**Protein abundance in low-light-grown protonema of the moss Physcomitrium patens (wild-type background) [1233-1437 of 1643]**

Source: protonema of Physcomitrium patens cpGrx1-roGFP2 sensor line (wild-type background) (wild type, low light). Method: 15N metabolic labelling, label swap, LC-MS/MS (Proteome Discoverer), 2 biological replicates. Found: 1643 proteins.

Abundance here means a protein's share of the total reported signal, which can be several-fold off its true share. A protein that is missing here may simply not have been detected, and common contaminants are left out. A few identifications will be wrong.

Gene or accession,Name,Organism,Abundance (ppm),Seen in
Pp1s268_77V6.1,Phypa_454838 protein sequence for F8F6.110,Arabidopsis thaliana,29,1/2
Pp1s109_238V6.2,Phypa_442464 protein sequence for short chain type,,29,2/2
Pp1s18_287V6.1,Phypa_427039 protein sequence for heat shock 70 kda protein 4,,29,2/2
Pp1s186_60V6.1,Phypa_449526 protein sequence for tenascin xb,,29,1/2
Pp1s22_40V6.1,Phypa_427837 protein sequence for pyrroline-5-carboxylate synthetase,,29,2/2
Pp1s203_56V6.1,Phypa_450832 protein sequence for T9H9.18,Arabidopsis thaliana,29,2/2
Pp1s12_289V6.1,Phypa_425319 protein sequence for pyruvate kinase,,28,2/2
Pp1s17_201V6.1,Phypa_426700 protein sequence for nar2_2 gene for putative high affinity nitrate transporter component protein NAR2_2,,28,2/2
Pp1s330_37V6.1,Phypa_457662 protein sequence for chlorophyll a-b binding protein,,28,1/2
Pp1s87_184V6.1,Phypa_439713 protein sequence for gene ftsZ2-2 cell division protein,,28,2/2
Pp1s140_60V6.1,Phypa_445604 protein sequence for eukaryotic translation initiation factor 3,,28,2/2
Pp1s3_505V6.3,Phypa_422821 protein sequence for argininosuccinate lyase,,28,2/2
Pp1s42_224V6.1,"Phypa_432353 protein sequence for Photosystem II 22 kDa protein, chloroplast precursor (CP22)",Spinacia oleracea,28,2/2
Pp1s113_31V6.1,Phypa_442780 protein sequence for aspartic proteinase,,28,2/2
Pp1s145_164V6.1,Phypa_446104 protein sequence for -bisphosphoglycerate-independent phosphoglycerate mutase,,28,1/2
Pp1s136_41V6.1,Phypa_445143 protein sequence for family protein,,28,2/2
Pp1s21_259V6.1,Phypa_427650 protein sequence for peptidyl-prolyl isomerase fkbp12,,27,1/2
Pp1s143_159V6.3,Phypa_445845 protein sequence for fumarylacetoacetate hydrolase,,27,2/2
Pp1s27_74V6.1,Phypa_428995 protein sequence for translationally controlled tumor protein,,27,2/2
Pp1s8_3V6.2,Phypa_424187 protein sequence for F15J1.20,Arabidopsis thaliana,27,2/2
Pp1s7_458V6.1,Phypa_424029 protein sequence for tpr repeat-containing protein,,27,2/2
Pp1s42_165V6.1,Phypa_432342 protein sequence for serine arginine rich splicing,,27,2/2
Pp1s67_261V6.1,Phypa_436783 protein sequence for 40s ribosomal protein s10,,27,1/2
Pp1s307_63V6.1,Phypa_456799 protein sequence for tcp-1 cpn60 chaperonin family protein,,27,2/2
Pp1s22_251V6.1,Phypa_427927 protein sequence for glycerophosphoryl diester phosphodiesterase family protein,,27,2/2
Pp1s11_333V6.1,Phypa_425025 protein sequence for inositol phosphate kinase,,27,2/2
Pp1s242_40V6.1,Phypa_453508 protein sequence for nadh-ubiquinone oxidoreductase subunit,,27,2/2
Pp1s391_38V6.1,Phypa_459595 protein sequence for gene abci10 atp-binding cassette superfamily,,27,2/2
Pp1s355_33V6.1,Phypa_458535 protein sequence for peptidoglycan-binding protein,,27,2/2
Pp1s15_181V6.2,Phypa_426152 protein sequence for starch branching enzyme i,,27,2/2
Pp1s90_160V6.1,Phypa_131651 protein sequence for clathrin coat assembly protein,,26,2/2
Pp1s59_325V6.1,Phypa_435424 protein sequence for mitogen-activated protein kinase 4,,26,2/2
Pp1s68_123V6.1,Phypa_436884 protein sequence for gene abci8 assembly atpase,,26,1/2
Pp1s160_118V6.1,Phypa_447437 protein sequence for 28 kda ribonucleoprotein,,26,2/2
Pp1s38_194V6.1,Phypa_431629 protein sequence for 40s ribosomal s4 protein,,26,2/2
Pp1s317_25V6.1,Phypa_457237 protein sequence for triosephosphate isomerase,,26,2/2
Pp1s104_115V6.1,Phypa_441924 protein sequence for atp binding,,26,2/2
Pp1s1_300V6.2,Phypa_421959 protein sequence for fructose- -bisphosphatase,,26,2/2
Pp1s150_45V6.1,Phypa_446556 protein sequence for T29A15.4,Arabidopsis thaliana,26,2/2
Pp1s4_490V6.1,Phypa_423144 protein sequence for cyclophilin-type peptidyl-prolyl cis-trans,,26,2/2
Pp1s1_515V6.1,Phypa_421822 protein sequence for tyrosyl-trna synthetase,,26,2/2
Pp1s44_228V6.1,Phypa_432848 protein sequence for elongation factor tu,,26,2/2
Pp1s339_66V6.1,Phypa_458052 protein sequence for unknown,Picea sitchensis,26,2/2
Pp1s117_137V6.1,Phypa_443287 protein sequence for serine threonine protein phosphatase 2a regulatory subunit,,26,2/2
Pp1s8_193V6.1,Phypa_424282 protein sequence for thioredoxin x,,26,2/2
Pp1s217_1V6.2,Phypa_451842 protein sequence for protein phosphatase,,25,2/2
Pp1s142_79V6.1,Phypa_445765 protein sequence for pullulanase,,25,2/2
Pp1s281_110V6.1,Phypa_455567 protein sequence for F10A8.2,Arabidopsis thaliana,25,2/2
Pp1s161_14V6.1,Phypa_447544 protein sequence for atp-dependent clp protease proteolytic subunit,,25,2/2
Pp1s93_131V6.1,Phypa_440582 protein sequence for glutamate synthase,,25,2/2
Pp1s75_20V6.2,Phypa_438022,,25,2/2
Pp1s285_10V6.1,Phypa_455781 protein sequence for cysteine protease,,25,2/2
Pp1s74_253V6.1,Phypa_437821 protein sequence for mitochondrial processing peptidase alpha,,25,2/2
Pp1s241_103V6.1,Phypa_453398 protein sequence for T-complex protein 1 subunit epsilon (TCP-1-epsilon) (CCT-epsilon),Arabidopsis thaliana,25,2/2
Pp1s78_3V6.2,Phypa_438373 protein sequence for adenylosuccinate lyase,,25,1/2
Pp1s59_242V6.1,Phypa_435512 protein sequence for heat shock 70 kda protein,,25,2/2
Pp1s63_54V6.2,Phypa_436124 protein sequence for at1g09430 f19j9_9,,25,2/2
Pp1s61_112V6.1,Phypa_435769,,25,2/2
Pp1s65_201V6.1,Phypa_436414 protein sequence for external rotenone-insensitive nadph dehydrogenase,,25,2/2
Pp1s286_14V6.1,Phypa_455849 protein sequence for prolyl-trna synthetase,,24,2/2
Pp1s130_236V6.1,Phypa_444603 protein sequence for Fasciclin-like arabinogalactan protein 8 precursor (AtAGP8),Arabidopsis thaliana,24,2/2
Pp1s86_189V6.2,Phypa_439568 protein sequence for coatomer alpha,,24,2/2
Pp1s17_101V6.1,Phypa_426707 protein sequence for PREDICTED: hypothetical protein,Vitis vinifera,24,2/2
Pp1s233_42V6.1,Phypa_452885 protein sequence for T16B5.2,Arabidopsis thaliana,24,2/2
Pp1s45_96V6.1,Phypa_432932 protein sequence for aldo keto reductase,,24,2/2
Pp1s37_341V6.2,Phypa_431382 protein sequence for b-keto acyl reductase,,23,2/2
Pp1s368_36V6.1,Phypa_458892 protein sequence for pyruvate dehydrogenase e1 component subunit beta,,23,2/2
Pp1s241_31V6.1,Phypa_453393 protein sequence for F18B13.2,Arabidopsis thaliana,23,2/2
Pp1s1_207V6.1,Phypa_422012 protein sequence for allene oxide cyclase,,23,2/2
Pp1s16_315V6.1,Phypa_426612 protein sequence for vacuolar-processing enzyme,,23,1/2
Pp1s34_111V6.1,Phypa_430555 protein sequence for 40s ribosomal protein s19,,23,2/2
Pp1s12_216V6.1,Phypa_425311 protein sequence for chloroplast chaperonin 21,,23,2/2
Pp1s201_55V6.1,Phypa_450699 protein sequence for T25O11.11,Arabidopsis thaliana,23,2/2
Pp1s43_32V6.1,Phypa_432538 protein sequence for carbamoyl-phosphate large glutamine-dependent,,23,2/2
Pp1s212_85V6.2,Phypa_451505 protein sequence for nad+ dependent isocitrate dehydrogenase subunit 1,,23,2/2
Pp1s12_341V6.1,Phypa_425430 protein sequence for starch synthase iib precursor,,23,2/2
Pp1s42_100V6.1,Phypa_162358 protein sequence for coatomer subunit beta,,23,2/2
Pp1s84_119V6.1,Phypa_439279 protein sequence for chaperone protein,,23,2/2
Pp1s8_196V6.1,Phypa_424325 protein sequence for ubiquinol--cytochrome-c reductase-like protein,,23,2/2
Pp1s15_298V6.2,Phypa_426356 protein sequence for coatomer protein gamma-subunit,,23,2/2
Pp1s13_462V6.1,Phypa_159574 protein sequence for heat shock protein binding,,22,2/2
Pp1s108_32V6.1,Phypa_442382 protein sequence for calcium-dependent protein kinase,,22,2/2
Pp1s318_13V6.2,Phypa_457299 protein sequence for blue light receptor,,22,1/2
Pp1s251_17V6.1,Phypa_454019 protein sequence for F24I3.230,Arabidopsis thaliana,22,2/2
Pp1s283_76V6.1,Phypa_455684 protein sequence for peroxisomal fatty acid beta-oxidation multifunctional protein,,22,2/2
Pp1s199_45V6.1,Phypa_450518 protein sequence for uridylate kinase,,22,2/2
Pp1s84_136V6.1,Phypa_439359,,22,2/2
Pp1s246_8V6.1,Phypa_453798 protein sequence for abc transporter family protein,,22,2/2
Pp1s99_59V6.3,Phypa_441280 protein sequence for enoyl-acp reductase,,22,1/2
Pp1s165_119V6.2,Phypa_447915 protein sequence for protein kinase ck2 alpha chain,,22,2/2
Pp1s2_24V6.2,Phypa_422381 protein sequence for senescence-associated protein dh,,22,2/2
Pp1s125_61V6.1,Phypa_444096 protein sequence for photosystem ii oxygen evolving complex protein,,22,2/2
Pp1s15_397V6.3,Phypa_426257 protein sequence for dienelactone hydrolase family protein,,22,2/2
Pp1s365_36V6.1,Phypa_458841 protein sequence for ribosomal protein l13,,22,2/2
Pp1s4_93V6.3,Phypa_423063 protein sequence for dna repair atpase-related,,22,2/2
Pp1s23_111V6.1,Phypa_428223 protein sequence for sorting and assembly machinery,,22,2/2
Pp1s4_55V6.1,Phypa_423169 protein sequence for cytochrome p450,,22,2/2
Pp1s207_102V6.1,Phypa_451130 protein sequence for splicing arginine serine-rich 7,,21,2/2
Pp1s10_32V6.1,Phypa_55336 protein sequence for 40s ribosomal protein,,21,1/2
Pp1s190_72V6.1,Phypa_449789 protein sequence for sulfite oxidase,,21,2/2
Pp1s17_207V6.1,Phypa_426773 protein sequence for nucleic acid binding protein,,21,1/2
Pp1s68_249V6.1,Phypa_436928 protein sequence for mitochondria fission 1 protein,,21,2/2
Pp1s5_305V6.1,Phypa_423316 protein sequence for ubiquitin-activating enzyme,,21,1/2
Pp1s6_409V6.2,Phypa_423624 protein sequence for gene arl8a3 adp-ribosylation factor-like protein,,21,2/2
Pp1s58_148V6.2,Phypa_435193 protein sequence for uv excision repair protein,,21,2/2
Pp1s137_165V6.1,Phypa_445364 protein sequence for 50s ribosomal protein l1,,21,2/2
Pp1s106_48V6.2,Phypa_442135 protein sequence for alpha-l-arabinofuranosidase c-terminus family expressed,,21,2/2
Pp1s55_196V6.1,Phypa_434628 protein sequence for amidophosphoribosyltransferase 2 precursor,,21,2/2
Pp1s536_10V6.1,Phypa_461436 protein sequence for 50s ribosomal protein l9,,21,1/2
Pp1s321_10V6.1,Phypa_457357 protein sequence for - glutaredoxin subgroup i,,21,1/2
Pp1s130_287V6.2,Phypa_444613,,21,2/2
Pp1s15_445V6.1,Phypa_426422 protein sequence for preprotein subunit,,21,2/2
Pp1s149_30V6.1,Phypa_446476 protein sequence for 60s ribosomal protein l7a,,21,2/2
Pp1s312_21V6.1,Phypa_457031 protein sequence for 2-c-methyl-d-erythritol -cyclodiphosphate synthase,,21,2/2
Pp1s10_357V6.1,Phypa_424704 protein sequence for gene sar11 gtp-binding protein,,21,1/2
Pp1s114_124V6.1,Phypa_443007 protein sequence for adenine phosphoribosyltransferase,,20,2/2
Pp1s5_404V6.1,Phypa_423333 protein sequence for MDF20.15,Arabidopsis thaliana,20,2/2
Pp1s431_3V6.1,Phypa_460449 protein sequence for 50s ribosomal protein l6,,20,1/2
Pp1s164_98V6.1,Phypa_447826 protein sequence for 60s ribosomal protein l9,,20,2/2
Pp1s24_39V6.1,Phypa_428373 protein sequence for MYJ24.11,Arabidopsis thaliana,20,2/2
Pp1s260_24V6.1,Phypa_454489 protein sequence for threonine synthase,,20,2/2
Pp1s46_127V6.1,Phypa_433210 protein sequence for T1K7.15,Arabidopsis thaliana,20,2/2
Pp1s236_48V6.1,Phypa_453131 protein sequence for nad dependent epimerase,,20,2/2
Pp1s2_62V6.1,Phypa_422391 protein sequence for sorting and assembly machinery,,20,1/2
Pp1s67_222V6.1,Phypa_436723 protein sequence for nmda receptor regulated 1,,20,2/2
Pp1s15_70V6.2,Phypa_426412,,20,2/2
Pp1s28_238V6.1,Phypa_429078 protein sequence for anther-specific proline-rich protein apg,,20,2/2
Pp1s8_124V6.1,Phypa_424228 protein sequence for gmp synthase,,20,2/2
Pp1s160_149V6.1,Phypa_447460 protein sequence for phosphoesterase pa-phosphatase related protein,,20,2/2
Pp1s28_399V6.1,Phypa_429047 protein sequence for isopentenyl diphosphate isomerase,,20,2/2
Pp1s342_16V6.1,Phypa_458159 protein sequence for chaperone protein,,20,2/2
Pp1s47_20V6.1,Phypa_433382 protein sequence for benzoate carboxyl,,20,2/2
Pp1s315_42V6.1,Phypa_457177 protein sequence for methyltransferase type 11,,19,2/2
Pp1s54_192V6.1,Phypa_434444 protein sequence for tetraspanin family protein,,19,1/2
Pp1s34_343V6.2,Phypa_430777 protein sequence for at hook motif family protein,,19,2/2
Pp1s153_103V6.1,Phypa_446816 protein sequence for rieske (2fe-2s) domain protein,,19,2/2
Pp1s215_83V6.2,Phypa_451736 protein sequence for fk506 binding,,19,2/2
Pp1s391_44V6.1,Phypa_459577 protein sequence for T26I12.80,Arabidopsis thaliana,19,2/2
Pp1s215_82V6.1,Phypa_451725 protein sequence for ribosomal protein l12,,19,2/2
Pp1s190_84V6.1,Phypa_449824,,19,2/2
Pp1s17_180V6.2,Phypa_426886 protein sequence for laccase 90c,,19,1/2
Pp1s68_222V6.1,Phypa_436848 protein sequence for F22D16.9,Arabidopsis thaliana,19,2/2
Pp1s223_56V6.1,Phypa_452254 protein sequence for F22H5.20,Arabidopsis thaliana,19,2/2
Pp1s427_1V6.1,Phypa_460371 protein sequence for 60s ribosomal protein l10a-1,,18,2/2
Pp1s133_22V6.1,Phypa_444968 protein sequence for autoinhibited h+ atpase,,18,2/2
Pp1s15_441V6.1,Phypa_426238 protein sequence for synaptic glycoprotein sc2,,18,2/2
Pp1s619_3V6.1,Phypa_461585 protein sequence for acylamino-acid-releasing enzyme,,18,2/2
Pp1s117_187V6.1,Phypa_443313 protein sequence for transport protein particle component bet3-like protein,,18,2/2
Pp1s63_171V6.1,Phypa_436115 protein sequence for F3E22.14,Arabidopsis thaliana,18,2/2
Pp1s211_10V6.1,Phypa_451423,,18,2/2
Pp1s60_169V6.1,Phypa_435704 protein sequence for ribosomal protein l12,,18,2/2
Pp1s160_44V6.2,Phypa_447424 protein sequence for acetyl- cytosolic 1,,18,2/2
Pp1s26_167V6.1,Phypa_428746 protein sequence for glucan endo- -beta-glucosidase,,18,2/2
Pp1s121_54V6.1,Phypa_443733 protein sequence for photosystem i subunit iii,,18,2/2
Pp1s353_4V6.1,Phypa_458480,,18,1/2
Pp1s72_281V6.1,Phypa_437623 protein sequence for T29A15.190,Arabidopsis thaliana,18,2/2
Pp1s3_375V6.1,Phypa_422907 protein sequence for 60s ribosomal protein l19-3,,18,2/2
Pp1s55_275V6.1,Phypa_434664 protein sequence for 3-ketoacyl- thiolase,,17,2/2
Pp1s25_21V6.1,Phypa_428603 protein sequence for signal peptide peptidase 67k type,,17,2/2
Pp1s19_64V6.1,Phypa_427163 protein sequence for trna pseudouridine synthase,,17,1/2
Pp1s88_43V6.1,Phypa_439852 protein sequence for brain protein 44,,17,2/2
Pp1s152_173V6.1,Phypa_446641 protein sequence for 50s ribosomal protein l13,,17,2/2
Pp1s20_351V6.1,Phypa_427325 protein sequence for phenylalanyl-trnabeta subunit,,17,2/2
Pp1s197_11V6.1,Phypa_450367 protein sequence for tetraspanin family protein,,17,2/2
Pp1s30_190V6.2,Phypa_429633 protein sequence for F21M11.23,Arabidopsis thaliana,17,2/2
Pp1s37_63V6.1,Phypa_431472 protein sequence for ribosomal protein l17-like protein,,17,2/2
Pp1s13_238V6.1,Phypa_425518 protein sequence for Unknown mitochondrial protein At5g63510,Arabidopsis thaliana,17,2/2
Pp1s90_85V6.4,Phypa_440241 protein sequence for pyruvate kinase,,17,2/2
Pp1s61_72V6.1,Phypa_435726 protein sequence for triosephosphate isomerase,,17,2/2
Pp1s238_21V6.1,Phypa_453258 protein sequence for F6I1.11,Arabidopsis thaliana,17,2/2
Pp1s9_435V6.1,Phypa_424595 protein sequence for 50s ribosomal protein,,17,2/2
Pp1s185_119V6.1,Phypa_449488 protein sequence for ribosome recycling factor,,17,1/2
Pp1s36_339V6.1,Phypa_431236 protein sequence for phospholipase d,,16,2/2
Pp1s108_25V6.1,Phypa_442361 protein sequence for calcium-dependent protein kinase,,16,2/2
Pp1s275_68V6.1,Phypa_455206 protein sequence for K19E20.4,Arabidopsis thaliana,16,2/2
Pp1s33_311V6.1,Phypa_430310 protein sequence for atp-dependent clp protease atp-binding subunit clpa,,16,2/2
Pp1s73_47V6.1,Phypa_437730 protein sequence for dolichyl-diphosphooligosaccharide--protein glycosyltransferase 48 kdasubunit precursor,,16,2/2
Pp1s195_72V6.1,Phypa_450161 protein sequence for ax110p protein,,16,2/2
Pp1s18_20V6.2,Phypa_427005 protein sequence for ribonuclease p,,16,2/2
Pp1s195_8V6.2,Phypa_450200 protein sequence for rhamnose synthase,,16,1/2
Pp1s177_127V6.1,Phypa_448834 protein sequence for T10D10.6,Arabidopsis thaliana,16,2/2
Pp1s382_19V6.1,"Phypa_459363 protein sequence for contains ESTs C26748(C12959),D22147(C10416),AU092076(C10416)",Oryza sativa,16,2/2
Pp1s214_37V6.1,Phypa_451666 protein sequence for ma3 domain-containing protein,,16,2/2
Pp1s8_278V6.1,Phypa_424320 protein sequence for coatomer delta subunit (delta-coat protein) (delta-cop),,16,2/2
Pp1s32_109V6.1,Phypa_430219 protein sequence for methylenetetrahydrofolate reductase,,16,2/2
Pp1s123_58V6.1,Phypa_443969 protein sequence for glycine-rich rna-binding protein 2,,16,2/2
Pp1s47_210V6.1,Phypa_433363 protein sequence for flotillin-like protein 1,,16,1/2
Pp1s244_58V6.1,Phypa_453593 protein sequence for sgt1-like protein,,15,2/2
Pp1s132_95V6.2,Phypa_444832 protein sequence for aspartate aminotransferase,,15,2/2
Pp1s229_22V6.2,Phypa_452697 protein sequence for K23F3.9,Arabidopsis thaliana,15,2/2
Pp1s330_18V6.1,Phypa_457668 protein sequence for gene abcg6 atp-binding cassette,,15,2/2
Pp1s323_86V6.1,Phypa_457401 protein sequence for fructose-6-phosphate aldolase,,15,1/2
Pp1s271_81V6.2,Phypa_455040 protein sequence for sap domain containing expressed,,15,2/2
Pp1s98_52V6.1,,Beta vulgaris,15,2/2
Pp1s150_85V6.1,Phypa_446512 protein sequence for translation initiation factor if-3,,15,2/2
Pp1s2_233V6.1,Phypa_422484 protein sequence for 60s ribosomal protein l18,,15,2/2
Pp1s46_20V6.1,Phypa_433096 protein sequence for gene abca4 abc transporter cholesterol phospholipid flippase,,15,2/2
Pp1s31_130V6.1,Phypa_429905 protein sequence for T21F11.27,Arabidopsis thaliana,15,2/2
Pp1s84_153V6.1,Phypa_439301 protein sequence for 40s ribosomal protein s19,,15,2/2
Pp1s104_98V6.1,Phypa_441888 protein sequence for F7D8.28,Arabidopsis thaliana,15,2/2
Pp1s65_27V6.2,Phypa_436420 protein sequence for at hook motif family protein,,15,1/2
Pp1s13_109V6.2,Phypa_425727 protein sequence for nadh-cytochrome b5,,15,2/2
Pp1s108_187V6.1,Phypa_442356 protein sequence for lysyl-trna synthetase,,15,2/2
Pp1s30_262V6.1,Phypa_429515 protein sequence for magnesium chelatase subunit of protochlorophyllide reductase,,15,2/2
Pp1s19_223V6.2,Phypa_427154 protein sequence for xylem serine proteinase 1,,14,1/2